## FTSH3 ATP-dependent zinc metalloprotease FTSH 3, mitochondrial, Arabidopsis thaliana

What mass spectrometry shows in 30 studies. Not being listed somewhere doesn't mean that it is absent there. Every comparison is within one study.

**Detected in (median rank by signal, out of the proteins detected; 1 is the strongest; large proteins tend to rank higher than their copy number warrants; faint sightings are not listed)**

- cell suspension culture | no. 1100 of 4800 (1 study)
- mature pollen | no. 1300 of 3700 (1 study)
- cultured cells | no. 1700 of 5100 (2 studies, 790 to 2500)
- leaf | no. 1900 of 3800 (2 studies, 1600 to 2100)
- seedling | no. 2400 of 4700 (7 studies, 1600 to 3800)
- root | no. 3200 of 6600 (5 studies, 740 to 4200)
- whole plant | no. 3300 of 6500 (3 studies, 1700 to 4900)
- shoot | no. 3000 of 4400 (3 studies, 1900 to 3600)
- seed | no. 4600 of 7800 (1 study)

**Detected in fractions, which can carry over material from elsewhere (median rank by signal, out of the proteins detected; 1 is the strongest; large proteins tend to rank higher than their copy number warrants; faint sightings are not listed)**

- root, plasma membrane | no. 720 of 4800 (1 study)
- inflorescence, nuclei-enriched extract | no. 900 of 3200 (1 study)
- chloroplasts | no. 980 of 3700 (1 study)

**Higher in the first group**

- ciaf1-1 mutant vs wild type Col-0, in leaves of mature rosette of Arabidopsis thaliana: 1.4× (n=2)
- pNHP1 line vs wild type, in leaves of 28-day-old Arabidopsis thaliana plants: 2× (n=3)
- pNHP2 line vs wild type, in leaves of 28-day-old Arabidopsis thaliana plants: 1.9× (n=3)

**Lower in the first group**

- cycloheximide (24 h) vs no cycloheximide (24 h), wild type, in 15-day-old Arabidopsis thaliana Col-0 seedlings grown on MS agar with 1% sucrose: 1.8× (n=5)
- carbon starvation vs control with carbon, in atg5 knockout, in Arabidopsis thaliana plants: 4.5× (n=4)
- nitrogen starvation vs control with nitrogen, in atg5 knockout, in Arabidopsis thaliana plants: 2× (n=4)
- nitrogen starvation vs control with nitrogen, in atg8 nine-gene mutant, in Arabidopsis thaliana plants: 4.5× (n=4)

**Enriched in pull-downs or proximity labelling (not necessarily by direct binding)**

- mtIF3-HA pull-down vs wild-type control pull-down, in anti-HA pull-downs from mitochondria purified from Arabidopsis thaliana: 9.9× (n=2)
- mRACE pull-down of MTF-labelled mitochondria vs wild-type negative control, seedlings, in mRACE affinity purifications from seedlings of Arabidopsis thaliana: 2.2× (n=4)
- Turbo-FMT pull-down vs Turbo-YFP pull-down, in streptavidin pull-downs of biotinylated proteins from Arabidopsis thaliana seedlings: quantified only in Turbo-FMT (n=3)